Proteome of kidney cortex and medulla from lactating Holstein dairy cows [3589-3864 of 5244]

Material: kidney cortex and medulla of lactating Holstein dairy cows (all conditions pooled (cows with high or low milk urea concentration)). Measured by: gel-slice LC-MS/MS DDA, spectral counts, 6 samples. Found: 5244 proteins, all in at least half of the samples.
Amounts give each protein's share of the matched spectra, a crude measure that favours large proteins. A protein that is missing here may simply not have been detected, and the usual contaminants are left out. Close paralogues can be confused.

3589. RPS27L Small ribosomal subunit protein eS27-like [Q3T0B7]	26 ppm
3590. PTMS Parathymosin [P08814]	26 ppm
3591. GPX8 Probable glutathione peroxidase 8 [Q2NL01]	26 ppm
3592. RPL37A Large ribosomal subunit protein eL43 [Q3MIC0]	26 ppm
3593. SEC61G Protein transport protein Sec61 subunit gamma [Q3T104]	26 ppm
3594. RHOT2 Mitochondrial Rho GTPase 2 [Q5E9M9]	26 ppm
3595. GOLPH3L Golgi phosphoprotein 3-like [A6H7F6]	26 ppm
3596. TBL1XR1 F-box-like/WD repeat-containing protein TBL1XR1 [A0A3Q1LYN1]	26 ppm
3597. HNRNPH2 Heterogeneous nuclear ribonucleoprotein H2 [Q3SZF3]	26 ppm
3598. ALG9 Mannosyltransferase [A0AAA9SI08]	26 ppm
3599. EOGT EGF domain-specific O-linked N-acetylglucosamine transferase [A0JND3]	26 ppm
3600. SPNS1 Protein spinster homolog 1 [Q08DX7]	26 ppm
3601. WDR45B WD repeat domain phosphoinositide-interacting protein 3 [A0AAA9TS07]	26 ppm
3602. SCGB1D Secretoglobin family 1D member [A0JNP2]	26 ppm
3603. CCDC91 Coiled-coil domain containing 91 [A0A3Q1LKF0]	26 ppm
3604. EIPR1 EARP and GARP complex-interacting protein 1 [A0AAA9S5S6]	26 ppm
3605. SRA1 Steroid receptor RNA activator 1 [Q2HJF6]	26 ppm
3606. CUX1 Homeobox protein cut-like [F1N693]	26 ppm
3607. XPO5 Exportin-5 [A0A3Q1ME79]	26 ppm
3608. KCMF1 E3 ubiquitin-protein ligase KCMF1 [Q1LZE1]	26 ppm
3609. PLOD1 Procollagen-lysine,2-oxoglutarate 5-dioxygenase 1 [O77588]	26 ppm
3610. LRRC1 Leucine-rich repeat-containing protein 1 [A0A3Q1LTV0]	26 ppm
3611. TMEM223 Transmembrane protein 223 [A5PJW2]	26 ppm
3612. ELP4 Elongator complex protein 4 [Q2TBH6]	26 ppm
3613. FHL3 Four and a half LIM domains protein 3 [Q3ZBI6]	26 ppm
3614. PTPRK Receptor-type tyrosine-protein phosphatase kappa [A0AAA9RT25]	26 ppm
3615. G6PC1 Glucose-6-phosphatase catalytic subunit 1 [Q29RU6]	26 ppm
3616. RAB34 RAB34, member RAS onco family [A0AAA9SV95]	26 ppm
3617. PDE4DIP Phosphodiesterase 4D interacting protein [A0A3Q1LKW4]	26 ppm
3618. CHMP7 Charged multivesicular body protein 7 [A6H704]	26 ppm
3619. RPL37 Large ribosomal subunit protein eL37 [P79244]	26 ppm
3620. Man1 MHC class I antigen [O77975]	26 ppm
3621. HNRNPLL Heteroous nuclear ribonucleoprotein L like [F1N7G0]	26 ppm
3622. PTGFRN Prostaglandin F2 receptor negative regulator [F1MT41]	26 ppm
3623. STRIP1 Striatin-interacting protein 1 [Q0P5J8]	26 ppm
3624. ATP6V1C2 V-type proton ATPase subunit C [A0AAA9TCQ4]	26 ppm
3625. RAB29 Ras-related protein Rab [A5PJV4]	26 ppm
3626. CCNY Cyclin Y [A0AAA9S2K0]	26 ppm
3627. HSPA13 Heat shock 70 kDa protein 13 [Q2TBX4]	26 ppm
3628. DOHH Deoxyhypusine hydroxylase [Q0VC53]	26 ppm
3629. MYG1 MYG1 exonuclease [Q58DG1]	26 ppm
3630. ASNS Asparagine synthetase [glutamine-hydrolyzing] [Q1LZA3]	25 ppm
3631. CDK9 Cyclin-dependent kinase 9 [Q5EAB2]	25 ppm
3632. XPNPEP3 Xaa-Pro aminopeptidase 3 [A0AAA9SIA3]	25 ppm
3633. CASP8 Caspase-8 [Q2LGB8]	25 ppm
3634. SNX24 Sorting nexin-24 [Q17QS1]	25 ppm
3635. PAPSS2 3'-phosphoadenosine 5'-phosphosulfate synthase 2 [A0AAA9SQ55]	25 ppm
3636. STRN Striatin [A0A3Q1MGW7]	25 ppm
3637. ASAP2 ArfGAP with SH3 domain, ankyrin repeat and PH domain 2 [F1MKZ2]	25 ppm
3638. PSMB9 Proteasome subunit beta type-9 [Q3SZC2]	25 ppm
3639. HECW1 HECT-type E3 ubiquitin transferase [F1N0L0]	25 ppm
3640. SRPK1 SRSF protein kinase 1 [A0AAA9T593]	25 ppm
3641. CRABP1 Cellular retinoic acid-binding protein 1 [P62964]	25 ppm
3642. MYADM Myeloid associated differentiation marker [A0AAA9S5X2]	25 ppm
3643. COLGALT1 Procollagen galactosyltransferase 1 [A5PK45]	25 ppm
3644. MRPL51 Large ribosomal subunit protein mL51 [P0C2B6]	25 ppm
3645. LMNB1 Lamin-B1 [A0AAA9TNY2]	25 ppm
3646. TSPAN33 Tetraspanin-33 [Q3SYV5]	25 ppm
3647. CD82 CD82 antigen [A0AAA9RU66]	25 ppm
3648. VAV2 Guanine nucleotide exchange factor VAV2 [F1N6T8]	25 ppm
3649. RAE1 mRNA export factor [Q5E9A4]	25 ppm
3650. STAM2 Signal transducing adaptor molecule 2 [G3N315]	25 ppm
3651. PSPC1 Paraspeckle component 1 [Q1LZD9]	25 ppm
3652. NFKB1 Nuclear factor NF-kappa-B p105 subunit [A0AAA9T8S7]	25 ppm
3653. CDC42BPG Serine/threonine-protein kinase MRCK gamma [A0A3Q1MA37]	25 ppm
3654. ARSK Arylsulfatase K [Q148F3]	25 ppm
3655. CARMIL1 Capping protein regulator and myosin 1 linker 1 [A0AAA9SUW9]	25 ppm
3656. PRRC2C Proline rich coiled-coil 2C [G3X6B2]	25 ppm
3657. PTPN9 protein-tyrosine-phosphatase [F1N6W1]	25 ppm
3658. AAR2 Protein AAR2 homolog [Q08DJ7]	25 ppm
3659. RAB23 RAB23, member RAS onco family [A0AAA9SLN0]	25 ppm
3660. IKBIP Inhibitor of nuclear factor kappa-B kinase-interacting protein [A2VE53]	25 ppm
3661. SQSTM1 Sequestosome 1 [A0A3Q1LVE4]	25 ppm
3662. TRAM1 Translocating chain-associated membrane protein 1 [Q9GKZ4]	25 ppm
3663. GGPS1 Geranylgeranyl pyrophosphate synthase [P56966]	25 ppm
3664. MGLL Monoglyceride lipase [A0ABI0P1Y8]	24 ppm
3665. UBAC1 UBA domain containing 1 [A0AAA9S2J4]	24 ppm
3666. SERPINA3-8 Serpin A3-8 [A6QPQ2]	24 ppm
3667. SCAMP4 Secretory carrier-associated membrane protein 4 [Q58DF6]	24 ppm
3668. ADIPOQ Adiponectin [Q3Y5Z3]	24 ppm
3669. TRIM47 E3 ubiquitin-protein ligase TRIM47 [A0A3Q1MC04]	24 ppm
3670. NDUFA1 NADH dehydrogenase [ubiquinone] 1 alpha subcomplex subunit 1 [Q02377]	24 ppm
3671. NAAA N-acylethanolamine-hydrolyzing acid amidase [A0AAA9TFI7]	24 ppm
3672. PIGL N-acetylglucosaminyl-phosphatidylinositol de-N-acetylase [A6QQ24]	24 ppm
3673. TPCN1 Voltage-dependent calcium channel protein TPC1 [A0A3Q1M854]	24 ppm
3674. TRAPPC2L Trafficking protein particle complex subunit 2-like protein [A6H7F7]	24 ppm
3675. PDLIM7 PDZ and LIM domain protein 7 [Q3SX40]	24 ppm
3676. TAX1BP3 Tax1-binding protein 3 [Q3ZCD3]	24 ppm
3677. C4BPA C4b-binding protein alpha chain [Q28065]	24 ppm
3678. AGTRAP Angiotensin II receptor associated protein [F6R2U7]	24 ppm
3679. PPTC7 Protein phosphatase [E1BEW5]	24 ppm
3680. IPO4 Importin 4 [A0A3Q1N3C7]	24 ppm
3681. FAU Small ribosomal subunit protein eS30 [P62866]	24 ppm
3682. ACAD10 Acyl-CoA dehydrogenase family member 11 [A0A3Q1M516]	24 ppm
3683. BoLA-DRB3 Leukocyte antigen [Q9TVC5]	24 ppm
3684. ZFYVE1 Zinc finger FYVE domain-containing protein 1 [A0AAA9TAN7]	24 ppm
3685. DIS3 Exosome complex exonuclease RRP44 [F1N1R4]	24 ppm
3686. ECI1 Enoyl-CoA delta isomerase 1, mitochondrial [F1MTT7]	24 ppm
3687. ERI3 ERI1 exoribonuclease 3 [A6QLH5]	24 ppm
3688. TBC1D7 TBC1 domain family member 7 [Q5E9C4]	24 ppm
3689. KRT7 Keratin, type II cytoskeletal 7 [Q29S21]	24 ppm
3690. RABL3 Rab-like protein 3 [Q32LJ6]	24 ppm
3691. AQR RNA helicase aquarius [A0A3Q1MP16]	24 ppm
3692. TARBP1 tRNA (guanosine(18)-2'-O)-methyltransferase TARBP1 [F1N6T6]	24 ppm
3693. CLPTM1L Lipid scramblase CLPTM1L [A2VE61]	24 ppm
3694. SRSF6 Serine/arginine-rich splicing factor 6 [Q3B7L6]	24 ppm
3695. ITPR2 Inositol 1,4,5-trisphosphate-gated calcium channel ITPR2 [Q8WN96]	24 ppm
3696. SCAMP1 Secretory carrier-associated membrane protein [Q3T0D2]	24 ppm
3697. PDE5A cGMP-specific 3',5'-cyclic phosphodiesterase [Q28156]	24 ppm
3698. MRPS33 Small ribosomal subunit protein mS33 [P82926]	24 ppm
3699. CERS4 Ceramide synthase 4 [Q5E9R6]	24 ppm
3700. CTSO Cathepsin O [A0AAA9S7I8]	24 ppm
3701. GNAI1 Guanine nucleotide-binding protein G(i) subunit alpha-1 [P63097]	24 ppm
3702. C23H6orf136 Chromosome 23 C6orf136 homolog [A0AAA9U016]	24 ppm
3703. BAK1 Bcl-2 homologous antagonist/killer [F6Q2T9]	24 ppm
3704. WDR23 DDB1- and CUL4-associated factor 11 [Q2KI64]	24 ppm
3705. CHMP5 Charged multivesicular body protein 5 [F1MZV2]	24 ppm
3706. DR1 Protein Dr1 [Q2KJ19]	24 ppm
3707. DMAC2 Distal membrane-arm assembly complex protein 2 [A6QNS9]	24 ppm
3708. CTBP2 C-terminal-binding protein 2 [Q0VCQ1]	24 ppm
3709. FOXRED1 FAD-dependent oxidoreductase domain-containing protein 1 [Q5EA45]	24 ppm
3710. PIP4K2A Phosphatidylinositol 5-phosphate 4-kinase type-2 alpha [F1MHR4]	24 ppm
3711. SEC11C Signal peptidase complex catalytic subunit SEC11 [A0AAA9T6A1]	24 ppm
3712. BABAM1 BRISC and BRCA1-A complex member 1 [Q08E57]	24 ppm
3713. VAMP2 Vesicle-associated membrane protein 2 [P63026]	24 ppm
3714. CD34 CD34 molecule [A0A3Q1LL53]	24 ppm
3715. UFM1 Ubiquitin-fold modifier 1 [Q2KJG2]	24 ppm
3716. SEH1L Nucleoporin SEH1 [A7YY75]	24 ppm
3717. FUNDC1 FUN14 domain-containing protein 1 [F1N5S9]	24 ppm
3718. ACP2 Lysosomal acid phosphatase [Q0P5F0]	24 ppm
3719. TUBB4A Tubulin beta-4A chain [Q3ZBU7]	24 ppm
3720. PLA2G15 Lysosomal phospholipase A and acyltransferase [Q8WMP9]	24 ppm
3721. GSDME Gasdermin E [E1BFC3]	24 ppm
3722. MB21D2 Nucleotidyltransferase MB21D2 [E1B9A3]	24 ppm
3723. MYCBP c-Myc-binding protein [Q2TBP7]	24 ppm
3724. SPRYD7 SPRY domain-containing protein 7 [Q2T9X3]	24 ppm
3725. NUP62 Nuclear pore glycoprotein p62 [A0AAA9T2V9]	24 ppm
3726. CTPS1 CTP synthase [F6QNF3]	24 ppm
3727. CLEC14A C-type lectin domain family 14 member A [Q148M5]	23 ppm
3728. GEMIN5 Gem-associated protein 5 [E1BJG3]	23 ppm
3729. ZFYVE16 Zinc finger FYVE domain-containing protein 16 [E1BEG4]	23 ppm
3730. HRAS small monomeric GTPase [G3N1U2]	23 ppm
3731. ATP2B4 Plasma membrane calcium-transporting ATPase 4 [D3K0R6]	23 ppm
3732. DNAJB6 DnaJ homolog subfamily B member 6 [Q0III6]	23 ppm
3733. PPP1CC Serine/threonine-protein phosphatase PP1-gamma catalytic subunit [P61287]	23 ppm
3734. TSR2 Pre-rRNA-processing protein TSR2 homolog [Q3T090]	23 ppm
3735. SNRPD3 Small nuclear ribonucleoprotein Sm D3 [A0ABI0P147]	23 ppm
3736. AGFG2 ArfGAP with FG repeats 2 [A0A3Q1M883]	23 ppm
3737. ACSL3 long-chain-fatty-acid--CoA ligase [F1MEX9]	23 ppm
3738. LDAH Lipid droplet-associated hydrolase [A0AAA9SI10]	23 ppm
3739. MRPL30 Large ribosomal subunit protein uL30m [Q58DV5]	23 ppm
3740. CRYZL1 Quinone oxidoreductase-like protein 1 [Q59A28]	23 ppm
3741. TRIM21 E3 ubiquitin-protein ligase TRIM21 [Q7YRV4]	23 ppm
3742. MUL1 Mitochondrial ubiquitin ligase activator of NFKB 1 [E1BGD5]	23 ppm
3743. ETFRF1 Electron transfer flavoprotein regulatory factor 1 [Q0VCR0]	23 ppm
3744. SORBS2 Sorbin and SH3 domain containing 2 [A0AAA9TK61]	23 ppm
3745. MYO19 Unconventional myosin-XIX [A0AAA9T4M0]	23 ppm
3746. HACE1 E3 ubiquitin-protein ligase HACE1 [F1N6G5]	23 ppm
3747. A0AAA9SGM6 small monomeric GTPase	23 ppm
3748. O46711 MHC class I heavy chain	23 ppm
3749. RIC8A Chaperone Ric-8A [Q5E9J8]	23 ppm
3750. GLIPR2 Golgi-associated plant pathogenesis-related protein 1 [A0AAA9S0R6]	23 ppm
3751. MAPDA N6-Methyl-AMP deaminase [Q0VC13]	23 ppm
3752. EPDR1 Mammalian ependymin-related protein 1 [A6QLI0]	23 ppm
3753. LOC781988 UDP-glucuronosyltransferase [A6QPD5]	23 ppm
3754. KANK2 KN motif and ankyrin repeat domain-containing protein 2 [Q1LZH7]	23 ppm
3755. TRAPPC2 Trafficking protein particle complex subunit 2 [Q3T0F2]	23 ppm
3756. BLOC1S4 Biosis of lysosomal organelles complex 1 subunit 4 [Q0VCC3]	23 ppm
3757. BLOC1S1 Biogenesis of lysosome-related organelles complex 1 subunit 1 [Q2NKW0]	23 ppm
3758. HSD17B7 3-keto-steroid reductase/17-beta-hydroxysteroid dehydrogenase 7 [A4FUD2]	23 ppm
3759. PPP1R16A Protein phosphatase 1 regulatory subunit 16A [A0AAA9U0L6]	23 ppm
3760. CMTM4 CKLF like MARVEL transmembrane domain containing 4 [A0AAA9SSZ5]	23 ppm
3761. SLC30A1 Solute carrier family 30 member 1 [E1BN60]	23 ppm
3762. ETNK1 ethanolamine kinase [F1N378]	23 ppm
3763. HEXIM1 Protein HEXIM1 [Q0X0C4]	23 ppm
3764. WDR73 WD repeat domain 73 [A0AAA9TA72]	23 ppm
3765. TIA1 Cytotoxic granule associated RNA binding protein TIA1 [A0AAA9SRD9]	23 ppm
3766. ABCA3 ATP binding cassette subfamily A member 3 [E1BCR1]	23 ppm
3767. NEO1 Neogenin [F1MNL4]	23 ppm
3768. CALCOCO2 Calcium-binding and coiled-coil domain-containing protein 2 [O18737]	23 ppm
3769. MTFR1L Mitochondrial fission regulator 1-like [Q3ZBW7]	23 ppm
3770. BNIP3 BCL2/adenovirus E1B 19 kDa protein-interacting protein 3 [Q32KN2]	23 ppm
3771. MYO7A Unconventional myosin-VIIa [A0A3Q1LG56]	22 ppm
3772. CLSTN1 Calsyntenin-1 [F1MD95]	22 ppm
3773. PEX3 Peroxisomal biogenesis factor 3 [A6H7C2]	22 ppm
3774. DNPH1 2'-deoxynucleoside 5'-phosphate N-hydrolase 1 [E1BM28]	22 ppm
3775. TAX1BP1 Tax1-binding protein 1 homolog [Q2KJE0]	22 ppm
3776. ABHD17A Alpha/beta hydrolase domain-containing protein 17A [Q2HJ19]	22 ppm
3777. M-RIP Myosin phosphatase Rho-interacting protein [A7Z032]	22 ppm
3778. OSCP1 Protein OSCP1 [Q29S00]	22 ppm
3779. PSMF1 Proteasome inhibitor PI31 subunit [Q3SX30]	22 ppm
3780. MAP1LC3A Microtubule-associated protein 1 light chain 3 alpha [Q2HJ23]	22 ppm
3781. SLC13A1 Solute carrier family 13 member 1 [F1MCU2]	22 ppm
3782. LRRK2 Leucine-rich repeat serine/threonine-protein kinase 2 [E1BPU0]	22 ppm
3783. LOC524810 Ig-like domain-containing protein [G3MXB5]	22 ppm
3784. NUDT8 LOC616332 protein [F6QCK7]	22 ppm
3785. ARHGEF18 Rho/Rac guanine nucleotide exchange factor 18 [E1B9G8]	22 ppm
3786. TIMMDC1 Complex I assembly factor TIMMDC1, mitochondrial [Q0II32]	22 ppm
3787. COX7B Cytochrome c oxidase subunit 7B, mitochondrial [P13183]	22 ppm
3788. NR2C2AP Nuclear receptor 2C2-associated protein [Q58DU8]	22 ppm
3789. EXOC6 Exocyst complex component [F1N005]	22 ppm
3790. VCAM1 Vascular cell adhesion protein 1 [A7MBB0]	22 ppm
3791. UBE2G2 Ubiquitin-conjugating enzyme E2 G2 [Q17QG5]	22 ppm
3792. UBE2J1 Ubiquitin-conjugating enzyme E2 J1 [F1MBQ2]	22 ppm
3793. GALNT2 Polypeptide N-acetylgalactosaminyltransferase [A0A3Q1M986]	22 ppm
3794. A0A3Q1LWV8 Ig-like domain-containing protein	22 ppm
3795. ZFAND2B ZFAND2B protein [A6H743]	22 ppm
3796. UBL7 Ubiquitin-like protein 7 [Q2KIS3]	22 ppm
3797. BANF1 Barrier-to-autointegration factor [P61283]	22 ppm
3798. LUC7L3 Luc7-like protein 3 [Q3SX41]	22 ppm
3799. EBP EBP cholestenol delta-isomerase [A0AAA9SXN0]	22 ppm
3800. HDAC10 Histone deacetylase 10 [G5E5E4]	22 ppm
3801. USP39 Ubiquitin carboxyl-terminal hydrolase 39 [A6QQX8]	22 ppm
3802. FBLN5 Fibulin-5 [Q5EA62]	22 ppm
3803. SMCO3 ADP-ribosyltransferase 4 [E1BAP9]	22 ppm
3804. WDR44 WD repeat-containing protein 44 [Q9XSC3]	22 ppm
3805. RABGEF1 Rab5 GDP/GTP exchange factor [O18973]	22 ppm
3806. RALGAPB Ral GTPase activating protein non-catalytic subunit beta [A0A3Q1MVU0]	22 ppm
3807. MGAT1 Alpha-1,3-mannosyl-glycoprotein 2-beta-N-acetylglucosaminyltransferase [Q5E9I4]	22 ppm
3808. SNRPF Small nuclear ribonucleoprotein F [Q3T0Z8]	22 ppm
3809. ATG4B Cysteine protease ATG4B [Q6PZ03]	22 ppm
3810. MTIF2 Translation initiation factor IF-2, mitochondrial [P46198]	22 ppm
3811. EIF4G3 Eukaryotic translation initiation factor 4 gamma 3 [A0A3Q1M1I5]	22 ppm
3812. GTF2B Transcription initiation factor IIB [Q2KIN8]	22 ppm
3813. GREB1 Growth regulating estrogen receptor binding 1 [E1B8U3]	22 ppm
3814. CAMLG Guided entry of tail-anchored proteins factor [Q32LF9]	22 ppm
3815. BRCC3 Lys-63-specific deubiquitinase BRCC36 [A5PJP6]	22 ppm
3816. ITGB3 Integrin beta [A0AAA9SL11]	22 ppm
3817. DCAF7 DDB1- and CUL4-associated factor 7 [Q32L87]	22 ppm
3818. TPRN Taperin [G3MWU7]	22 ppm
3819. CBX1 Chromobox 1 [G5E6N7]	22 ppm
3820. DNM3 Dynamin-3 [A0A3Q1MIC9]	22 ppm
3821. TERF2 Telomeric repeat-binding factor 2 [A0AAA9SI19]	22 ppm
3822. A0A6B9SEF7 Ig lamda chain variable region	22 ppm
3823. CAB39L Calcium binding protein 39 like [F1MMV6]	22 ppm
3824. MRPL14 Large ribosomal subunit protein uL14m [Q1JQ99]	22 ppm
3825. MSH3 MutS homolog 3 [A0A3Q1NHH2]	22 ppm
3826. ACACA Acetyl-CoA carboxylase 1 [Q9TTS3]	22 ppm
3827. MYEF2 Myelin expression factor 2 [A0A3Q1LY89]	22 ppm
3828. NUBP1 Cytosolic Fe-S cluster assembly factor NUBP1 [Q24K00]	22 ppm
3829. NPR3 Atrial natriuretic peptide receptor 3 [P10730]	22 ppm
3830. CTDSPL protein-serine/threonine phosphatase [A0AAA9S745]	22 ppm
3831. ABHD3 Phospholipase ABHD3 [Q0VC00]	22 ppm
3832. GUCY1A1 Guanylate cyclase soluble subunit alpha-1 [P19687]	21 ppm
3833. SDCBP Syndecan binding protein [A0AAA9SP21]	21 ppm
3834. SPOUT1 28S rRNA (uridine-N(3))-methyltransferase [F1MXD0]	21 ppm
3835. CAMK2G calcium/calmodulin-dependent protein kinase [A0A3Q1NKC2]	21 ppm
3836. ELP5 Elongator complex protein 5 [A0AAA9TZP1]	21 ppm
3837. GGA2 Golgi associated, gamma adaptin ear containing, ARF binding protein 2 [F1MKY0]	21 ppm
3838. SERINC1 Serine incorporator 1 [Q3MHV9]	21 ppm
3839. AIDA Axin interactor, dorsalization-associated protein [E1BG08]	21 ppm
3840. GSTT3 glutathione transferase [Q0VCS8]	21 ppm
3841. KL Klotho [E1BAI2]	21 ppm
3842. PCYOX1L Prenylcysteine oxidase 1-like [Q0P5H1]	21 ppm
3843. PRKAB2 Protein kinase AMP-activated non-catalytic subunit beta 2 [A0ABI0NYW4]	21 ppm
3844. SLC27A1 Long-chain fatty acid transport protein 1 [Q3ZKN0]	21 ppm
3845. DLG3 Discs large MAGUK scaffold protein 3 [E1BLW4]	21 ppm
3846. TRAPPC6A Trafficking protein particle complex subunit 6A [Q3T086]	21 ppm
3847. STAT6 Signal transducer and activator of transcription [F1MGJ4]	21 ppm
3848. CRELD2 Protein disulfide isomerase CRELD2 [Q2KIT5]	21 ppm
3849. ITGA5 Integrin alpha-5 [Q27977]	21 ppm
3850. METAP1 Methionine aminopeptidase 1 [A6QLA4]	21 ppm
3851. NUCKS1 Nuclear ubiquitous casein and cyclin-dependent kinase substrate 1 [Q29S11]	21 ppm
3852. UBE2G1 Ubiquitin-conjugating enzyme E2 G1 [A2VE20]	21 ppm
3853. CATHL7 Cathelicidin-7 [P56425]	21 ppm
3854. TSPAN9 Tetraspanin [A0A3Q1LXV0]	21 ppm
3855. PRKCI Protein kinase C [F1MQ96]	21 ppm
3856. MINDY3 Ubiquitin carboxyl-terminal hydrolase MINDY-3 [Q0IIH8]	21 ppm
3857. NMT2 Glycylpeptide N-tetradecanoyltransferase 2 [Q9N181]	21 ppm
3858. CLNS1A Methylosome subunit pICln [Q1LZ90]	21 ppm
3859. COG6 Conserved oligomeric Golgi complex subunit 6 [Q3SZI7]	21 ppm
3860. AQP2 Aquaporin-2 [P79099]	21 ppm
3861. TRMT5 tRNA (guanine(37)-N(1))-methyltransferase [Q3MHN8]	21 ppm
3862. TM9SF1 Transmembrane 9 superfamily member 1 [A4IFE9]	21 ppm
3863. LUC7L Luc7-like protein [A0A3Q1MTQ0]	21 ppm
3864. TMEM97 Sigma intracellular receptor 2 [Q3MHW7]	21 ppm